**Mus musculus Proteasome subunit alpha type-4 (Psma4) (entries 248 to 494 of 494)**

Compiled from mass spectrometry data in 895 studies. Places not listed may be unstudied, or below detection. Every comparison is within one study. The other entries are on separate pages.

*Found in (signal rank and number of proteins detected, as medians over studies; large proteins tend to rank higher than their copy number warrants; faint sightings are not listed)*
* cochlea — rank 440 of 1300 (1 study)
* cerebellum — rank 830 of 4500 (10 studies, middle half 660 to 1100)
* hypothalamus — rank 770 of 3900 (9 studies, middle half 660 to 1200)
* skeletal muscle fibers — rank 510 of 1700 (2 studies, 400 to 610)
* cortical GFP-negative cells — rank 780 of 3900 (2 studies, 730 to 830)
* 2-cell embryo — rank 540 of 1800 (2 studies, 370 to 700)
* mast cells — rank 1000 of 6600 (1 study)
* intestinal crypts — rank 770 of 3800 (2 studies, 640 to 900)
* ML-1 cells — rank 1100 of 7000 (1 study)
* late 2-cell embryo — rank 930 of 5200 (2 studies, 640 to 1200)
* glomerulus — rank 840 of 4200 (5 studies, 350 to 2300)
* morula — rank 640 of 2400 (4 studies, 370 to 1200)
* EpH4 cells — rank 550 of 1800 (1 study)
* heart — rank 790 of 3600 (35 studies, middle half 630 to 1100)
* naive CD8+ T cells — rank 900 of 4700 (2 studies, 500 to 1300)
* late 1-cell embryo — rank 950 of 5200 (2 studies, 590 to 1300)
* right ventricle — rank 910 of 4800 (4 studies, 620 to 1700)
* forebrain — rank 910 of 4700 (2 studies, 900 to 920)
* pericytes — rank 960 of 5000 (1 study)
* left ventricle — rank 930 of 4700 (6 studies, 760 to 1700)
* liver endothelial cells — rank 870 of 4100 (1 study)
* ileum — rank 540 of 1600 (3 studies, 440 to 740)
* brown adipose tissue — rank 840 of 3800 (12 studies, middle half 700 to 880)
* 1-cell embryo — rank 620 of 2000 (2 studies, 470 to 770)
* tibialis anterior muscle — rank 600 of 1900 (4 studies, 450 to 880)
* lymph node fibroblastic reticular cells — rank 730 of 2800 (1 study)
* back skin dermis — rank 610 of 1900 (1 study)
* kidney (Mus musculus with Mouse kidney parvovirus) — rank 640 of 2100 (1 study)
* gastrocnemius muscle — rank 740 of 2700 (7 studies, 310 to 1900)
* ear dermis — rank 630 of 2000 (1 study)
* cerebral cortex — rank 960 of 4400 (16 studies, middle half 710 to 1100)
* cardiomyocytes — rank 900 of 3900 (2 studies, 840 to 970)
* hippocampal graft (Homo sapiens with Mus musculus) — rank 1300 of 7600 (1 study)
* heart left ventricle — rank 780 of 2900 (7 studies, 250 to 1200)
* alveolar type 2 cells — rank 900 of 3700 (1 study)
* E0771 cells — rank 1200 of 6000 (1 study)
* ileum (Mus musculus with Schistosoma mansoni) — rank 490 of 1100 (1 study)
* blood serum — rank 440 of 840 (3 studies, 130 to 590)
* 8-cell embryo — rank 660 of 1900 (4 studies, 390 to 1100)
* Paneth cells — rank 1000 of 4600 (1 study)
* brain endothelial cells — rank 940 of 3700 (6 studies, 490 to 1100)
* gonadal white adipose tissue — rank 500 of 1000 (1 study)
* osteoclasts — rank 910 of 3400 (1 study)
* triceps brachii muscle — rank 700 of 2000 (1 study)
* hippocampal slice culture — rank 660 of 1800 (1 study)
* mesangial cells — rank 930 of 3500 (1 study)
* corpus callosum — rank 1100 of 5100 (2 studies, 1000 to 1200)
* glomerular endothelial cells — rank 1000 of 4000 (1 study)
* 4-cell embryo — rank 670 of 1700 (4 studies, 360 to 970)
* lung tumor-derived cells — rank 690 of 1800 (1 study)
* Paneth cells (Mus musculus with Salmonella enterica) — rank 1100 of 4600 (1 study)
* medial prefrontal cortex — rank 820 of 2400 (1 study)
* colon epithelial cells — rank 1200 of 4700 (5 studies, 550 to 1600)
* kidney cortex — rank 690 of 1700 (1 study)
* intestinal smooth muscle — rank 520 of 960 (1 study)
* suprachiasmatic nucleus — rank 660 of 1500 (1 study)
* primary hepatocytes — rank 1200 of 4900 (2 studies, 440 to 2000)
* gastric epithelial cells — rank 1100 of 4400 (1 study)
* CGR8 cells — rank 1300 of 6000 (1 study)
* tendon — rank 940 of 3000 (2 studies, 360 to 1500)
* colon crypt stem cells — rank 700 of 1600 (1 study)
* oocytes — rank 790 of 2000 (7 studies, 520 to 980)
* muscle satellite cells — rank 920 of 2700 (1 study)
* ventral mesencephalon — rank 680 of 1500 (1 study)
* intestinal villus — rank 570 of 1000 (1 study)
* medial forebrain bundle — rank 690 of 1500 (1 study)
* MIN6 cells — rank 1400 of 5600 (2 studies, 1100 to 1600)
* nucleus accumbens — rank 750 of 1700 (4 studies, 570 to 900)
* type II pneumocytes — rank 750 of 1600 (1 study)
* ventral tegmental area — rank 1100 of 3200 (1 study)
* colon secretory progenitor cells — rank 630 of 1100 (1 study)
* colon tuft cells — rank 540 of 830 (1 study)
* RIL-175 cells — rank 830 of 1900 (1 study)
* colon enterocytes — rank 740 of 1500 (1 study)
* lacrimal gland — rank 730 of 1500 (1 study)
* caudate putamen — rank 750 of 1500 (1 study)
* liver sinusoidal endothelial cells — rank 1600 of 6500 (1 study)
* colon epithelium (Mus musculus with Citrobacter rodentium) — rank 1600 of 6300 (1 study)
* cerebrospinal fluid — rank 910 of 1900 (3 studies, 420 to 1300)
* circle of Willis — rank 1300 of 4000 (1 study)
* motor cortex — rank 990 of 2100 (1 study)
* hepatocellular carcinoma tumor — rank 720 of 1100 (1 study)
* colon absorptive progenitor cells — rank 910 of 1600 (1 study)
* heart infarct border zone — rank 1200 of 2900 (1 study)
* activated CD4+ T cells — rank 1500 of 4600 (2 studies, 1500 to 1600)
* B16-F10 cells — rank 2000 of 7400 (1 study)
* urine — rank 1100 of 2000 (1 study)
* KPK cells — rank 1500 of 3700 (1 study)
* hepatocytes — rank 1600 of 3900 (5 studies, 350 to 2000)
* kidney abscess (Mus musculus with Staphylococcus aureus) — rank 1200 of 2100 (1 study)
* pulmonary artery smooth muscle cells — rank 1300 of 2200 (1 study)
* hepatoma cells — rank 2500 of 8600 (1 study)
* induced regulatory T cells — rank 1700 of 3800 (1 study)
* bone marrow inflammatory monocytes — rank 2400 of 6700 (1 study)
* abscess interface (Mus musculus with Staphylococcus aureus) — rank 1400 of 2200 (1 study)
* Purkinje cells — rank 1600 of 2600 (1 study)
* hematopoietic stem cells — rank 2200 of 5100 (2 studies, 700 to 3700)
* full-grown oocytes — rank 1800 of 3200 (2 studies, 1200 to 2300)
* quadriceps muscle — rank 1800 of 3100 (3 studies, 680 to 2300)
* lung adenocarcinoma cells — rank 2500 of 5500 (1 study)
* liver-recruited macrophages — rank 2500 of 4600 (1 study)
* mammary xenograft tumor (Homo sapiens with Mus musculus) — rank 3500 of 8100 (1 study)
* KP-1 cells — rank 2400 of 3600 (1 study)
* mini-oocytes — rank 4000 of 6000 (1 study)

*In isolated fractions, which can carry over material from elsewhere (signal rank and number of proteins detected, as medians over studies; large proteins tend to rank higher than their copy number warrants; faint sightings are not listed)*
* testis, extracellular vesicles — rank 28 of 500 (1 study)
* small intestinal epithelial cells, cytosol — rank 97 of 4900 (1 study)
* cerebral cortex, cytosol — rank 130 of 8200 (1 study)
* hippocampus, cytosol — rank 140 of 7800 (1 study)
* cortical cultures, culture medium (Mus musculus with Human alphaherpesvirus 1) — rank 85 of 2600 (1 study)
* bone marrow neutrophils, neutrophil extracellular traps (Mus musculus with SFTS virus) — rank 120 of 4200 (1 study)
* mesothelial cells, cytosol — rank 120 of 4200 (1 study)
* cortical cultures, culture medium — rank 93 of 2500 (1 study)
* bone marrow neutrophils, neutrophil extracellular traps — rank 140 of 4600 (1 study)
* macrophages, ribosomes — rank 92 of 1400 (1 study)
* SCLC cells, extracellular vesicles — rank 120 of 2300 (1 study)
* brain microvessels, microvascular fragments — rank 250 of 9100 (1 study)
* stem cells, chromatin — rank 180 of 4300 (1 study)
* embryonic fibroblasts, culture medium — rank 130 of 2300 (2 studies, 120 to 140)
* embryonic tissues, ribosomes — rank 66 of 570 (1 study)
* C2C12 cells, nucleus — rank 210 of 5800 (1 study)
* hepatic stellate cells, cytosol — rank 160 of 3100 (1 study)
* bone marrow, cytoplasm — rank 240 of 7300 (1 study)
* brain endothelial cells, extracellular vesicles — rank 220 of 4900 (1 study)
* neocortex, 80S ribosomes — rank 150 of 2200 (1 study)
* cortical neuron soma, soma — rank 250 of 5800 (1 study)
* cortical neuron neurites, neurites — rank 220 of 4500 (1 study)
* C2C12 cells, extracellular vesicles — rank 81 of 540 (1 study)
* bone marrow-derived macrophages, culture medium — rank 120 of 1200 (1 study)
* gonadal white adipocytes, culture medium — rank 300 of 6900 (1 study)
* cortical neurons, membranes — rank 160 of 1900 (1 study)
* MC3T3-E1 cells, matrix vesicles — rank 160 of 1600 (1 study)
* lung, extracellular vesicles — rank 200 of 2600 (1 study)
* pancreatic cancer cells, culture medium — rank 210 of 2800 (1 study)
* embryonic stem cells, ribosome-associated proteins — rank 120 of 730 (1 study)
* forebrain, ribosome-enriched fraction — rank 95 of 400 (1 study)
* embryonic stem cells, nucleus — rank 310 of 4200 (1 study)
* skeletal muscle, cytosol — rank 190 of 1500 (1 study)
* embryonic fibroblasts, chromatin gradient fraction 2 — rank 220 of 1900 (1 study)
* brain endothelial cells, culture medium — rank 220 of 2000 (1 study)
* astrocytes, culture medium — rank 290 of 3400 (1 study)
* embryonic stem cells, ribosome pellet — rank 140 of 730 (1 study)
* C2C12 myotubes, culture medium — rank 190 of 1200 (1 study)
* liver, post-nuclear supernatant — rank 340 of 3800 (1 study)
* bone marrow-derived macrophages, extracellular vesicles — rank 160 of 830 (1 study)
* embryonic stem cells, cytosol — rank 310 of 3300 (1 study)
* C2C12 cells, cytoplasm — rank 460 of 6900 (1 study)
* embryonic fibroblasts, cytoplasm — rank 250 of 2000 (1 study)
* neocortex, polysomes — rank 250 of 2000 (1 study)
* hepatocytes, culture medium — rank 210 of 1400 (1 study)
* retina, membranes — rank 380 of 4200 (1 study)
* small intestine, extracellular vesicles — rank 200 of 900 (1 study)
* liver, membranes — rank 400 of 3500 (1 study)
* bone marrow c-Kit+ cells, culture medium — rank 220 of 1000 (1 study)
* MH-S cells, extracellular vesicles — rank 470 of 4300 (1 study)
* cerebral cortex, synaptosomes — rank 600 of 6400 (2 studies, 380 to 820)
* heart left ventricle, soluble fraction — rank 460 of 3800 (1 study)
* cancer-associated fibroblasts, culture medium — rank 460 of 3400 (1 study)
* 9091 pancreatic cancer cells, culture medium — rank 410 of 2700 (1 study)
* small intestinal epithelial cells, membranes — rank 640 of 6400 (1 study)
* frontal cortex, synaptosomes — rank 440 of 3000 (1 study)
* T-cell blasts, exosomes — rank 460 of 3100 (1 study)
* mesothelial cells, membranes — rank 640 of 6000 (1 study)
* liver, extracellular vesicles — rank 330 of 1400 (1 study)
* liver, cytoplasm — rank 720 of 6600 (1 study)
* placenta, extracellular vesicles — rank 320 of 1200 (1 study)
* adipocytes, extracellular vesicles — rank 300 of 1000 (1 study)
* skeletal muscle, soluble fraction — rank 530 of 3100 (1 study)
* skeletal muscle, insoluble fraction — rank 410 of 1800 (1 study)
* primary hepatocytes, culture medium — rank 530 of 2900 (1 study)
* iKras PDAC cells, OOPS organic phase — rank 530 of 2800 (1 study)
* pancreas, soluble fraction — rank 640 of 4000 (1 study)
* striatum, synaptosomes — rank 930 of 7800 (1 study)
* hippocampus, P2 membrane fraction — rank 570 of 2900 (1 study)
* hippocampus, soluble fraction — rank 410 of 1500 (1 study)
* splenic dendritic cells, intracellular compartment — rank 410 of 1500 (1 study)
* retina photoreceptor segments, photoreceptor segments — rank 600 of 3000 (1 study)
* retina outer nuclear layer, outer nuclear layer — rank 620 of 3200 (1 study)
* hippocampus, synaptosomes — rank 780 of 5000 (3 studies, 460 to 800)
* embryonic fibroblasts, membranes — rank 680 of 3700 (1 study)
* hepatic stellate cells, membranes — rank 710 of 3900 (1 study)
* induced regulatory T cells, cell surface — rank 560 of 2400 (1 study)
* bone marrow, membranes — rank 1100 of 8500 (1 study)
* liver, nucleus — rank 620 of 2800 (1 study)
* brain, synaptoneurosomes — rank 900 of 4300 (1 study)
* 8661 pancreatic cancer cells, culture medium — rank 730 of 2600 (1 study)
* brain and spinal cord, myelin — rank 940 of 4400 (1 study)
* T-cell blasts, T-cell immunological synaptosomes — rank 820 of 3300 (1 study)
* gastrocnemius muscle, soluble fraction — rank 1000 of 4300 (1 study)
* E0771 LM2 cells, plasma membrane — rank 900 of 3300 (1 study)
* spinal cord, insoluble fraction — rank 1000 of 3800 (1 study)
* dermal microvascular endothelial cells, extracellular vesicles — rank 980 of 3300 (1 study)
* GT1-7 cells, mitochondria — rank 1000 of 3400 (1 study)
* brown adipose tissue, mitochondria — rank 1200 of 4300 (1 study)
* cerebral cortex, synaptoneurosomes — rank 1800 of 8600 (1 study)
* heart, membranes — rank 1400 of 4900 (1 study)
* inferior colliculus, synaptosome-enriched P2 fraction — rank 1400 of 4700 (1 study)
* embryonic stem cells, chromatin — rank 1900 of 7900 (1 study)

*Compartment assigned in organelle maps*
* proteasome — kidney, liver, tibialis anterior muscle, E14TG2a cells
* cytosol — RAW264.7 cells

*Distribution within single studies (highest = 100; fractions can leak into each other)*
* cerebellum 100, liver 41, skeletal muscle 29, telencephalon 24, down to spleen 12
* liver 100, brain 56, kidney 44
* thymus 100, spleen 83, lung 63, kidney 15
* liver 100, kidney 59, brain 57
* skeletal muscle 100, gonadal adipose tissue 90, heart 88, subcutaneous white adipose tissue 86, down to small intestine 28
* paw skin 100, dorsal spinal cord 73, dorsal root ganglion 69, sciatic nerve 48
* fractions of neural stem cells: cytosol 100, whole 55, nucleus 14
* fractions of 4T1 cells: 2800 g pellet 100, small extracellular vesicles 71, large extracellular vesicles 56, motile vesicles 41, down to blebbisomes 31

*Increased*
* adipocyte-derived extracellular vesicles from epididymal white adipose tissue of male C57BL/6J mice, isolated by size-exclusion chromatography; obese vs lean mice, SEC-isolated AdEVs: 1.9-fold (n=4)
* blastocysts from C57BL/6J female x PWK/PhJ male mice, cultured in vitro from 8-cell embryos vs full-grown oocytes of C57BL/6J female mice; blastocyst vs full-grown oocyte: 2-fold (n=2)
* blood plasma of haptoglobin-knockout mice; 5 days after Trypanosoma brucei brucei infection vs before infection, in haptoglobin-knockout mice: 1.6-fold (n=4)
* heart tissue of mice; heterozygous Chchd10 mutant knock-in vs wild type: 1.4-fold (n=4)
* cytoplasmic fraction of livers from 3-month-old C57BL/6 mice; hepatocyte-specific Atg7 knockout vs control: 1.7-fold
* mouse NIH-3T3 fibroblasts; valinomycin vs vehicle: 1.8-fold (n=3)
* phagosomes isolated from RAW264.7 mouse macrophages; IFN-γ activation vs resting: 2.3-fold (n=3)

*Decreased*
* brown adipose tissue of mice; 12 weeks high-fat diet vs chow diet, in wild type: 1.9-fold (n=4)
* naive CD4 T cells sorted from lymph nodes of mice; 24 h anti-CD3/CD28 activation vs resting, wild type: 2.1-fold (n=3)
* mouse embryonic fibroblasts and early iPSC colonies during reprogramming with Yamanaka factors; CYLD-deficient vs wild-type, day 3 of reprogramming: 1.6-fold (n=3)
* mouse embryonic fibroblasts and early iPSC colonies during reprogramming with Yamanaka factors; CYLD-deficient vs wild-type, day 4 of reprogramming: 1.9-fold (n=3)
* liver of C57BL/6N-background mice; Apc/Smad4 intestinal cancer cachexia vs wild-type littermates, males: 1.3-fold (n=2)
* mouse embryonic fibroblast (MEF) cells; osmotic stress (sucrose 450 mosm/L, 24 h) vs control medium, both mock transfected: 1.6-fold (n=5)
* oocyte-like cells (mini-oocytes) induced in culture from mouse embryonic stem cells vs fully grown oocytes collected from ovaries of mice; 4F mini-oocytes (day 21) vs in vivo fully grown oocytes: 4.7-fold (n=3)
* oocyte-like cells (mini-oocytes) induced in culture from mouse embryonic stem cells vs fully grown oocytes collected from ovaries of mice; 8F mini-oocytes (day 21) vs in vivo fully grown oocytes: 3.1-fold (n=3)
* sorted male germ cells from mouse testis; zygotene vs leptotene spermatocytes: 1.7-fold (n=3)

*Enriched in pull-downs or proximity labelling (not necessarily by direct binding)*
* immunoprecipitates from the cytoplasmic fraction of mouse B16 melanoma cells; anti-EZH2 pull-down vs IgG control: 2-fold (n=3)
* BiCAP GFP-trap pull-downs of FAM134B1-Venus fragment complexes from C2C12 myotubes; doxycycline-induced V2 complementation vs no doxycycline: 3.1-fold (n=4)
* BiCAP GFP-trap pull-downs of FAM134B1-Venus fragment complexes from C2C12 myotubes; FAM134B1/FAM134B2 complex pull-down vs uninduced control: 3.6-fold (n=4)
* anti-FLAG pull-downs from Eif4a2-knockout mouse embryonic stem cells; FLAG-Eif4a2 PTC pull-down vs empty FLAG vector: 2.9-fold (n=3)
* EU-RNA click-chemistry pull-downs from mouse embryonic stem cells; EU-labelled vs no-EU control, 6 h of NANOG degradation: quantified only in EU 6 h (n=3)
* pull-downs with avidin beads from mouse liver lysate; RACK2 pull-down vs beads without RACK2: 70-fold (n=2)
* pull-downs with biotinylated peptides from sciatic nerve axoplasm of mice; R3 peptide pull-down vs A3 control peptide pull-down: quantified only in R3 peptide (n=3)

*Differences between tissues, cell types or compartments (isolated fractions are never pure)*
* extracellular vesicles from mouse 4T1 breast cancer cells; MoVes vs small EVs: 1.5-fold lower (n=3)
* extracellular vesicles from mouse 4T1 breast cancer cells; MoVes vs large EVs: 1.5-fold lower (n=3)
* Mus musculus; brain capillary fraction vs whole brain lysate: 2.9-fold lower (n=4)
* Mus musculus; isolated brain endothelial cells vs full brain tissue: 1.7-fold lower (n=4)
* Mus musculus synaptic membranes; cerebellum vs hippocampus, males: 1.5-fold higher (n=4)
* Mus musculus nuclear extract; kidney vs liver, ZT4: 1.7-fold lower (n=3)
* Mus musculus; liver vs kidney: 2.3-fold higher (n=4)
* Mus musculus; liver vs brain: 1.8-fold higher (n=2)
* Mus musculus liver; pericentric heterochromatin vs whole nuclei, liver: 32-fold lower (n=3)
* Mus musculus; liver vs brain: 1.7-fold higher (n=2)
* Mus musculus; lung vs kidney: 3.7-fold higher (n=3)
* Mus musculus nuclear extract; lung vs liver, ZT7: 1.8-fold higher (n=3)
* mouse neural stem cells; nucleus vs whole cell input: 4.1-fold lower (n=4)
* mouse neural stem cells; nucleus vs cytosol: 7-fold lower (n=4)
* Mus musculus T-cell blasts; TIS vs parental cell lysate: 1.9-fold lower (n=3)
* Mus musculus T-cell blasts; exosomes vs parental cell lysate: 2.1-fold higher (n=3)
* Mus musculus; telencephalon vs cerebellum: 3.7-fold lower (n=4)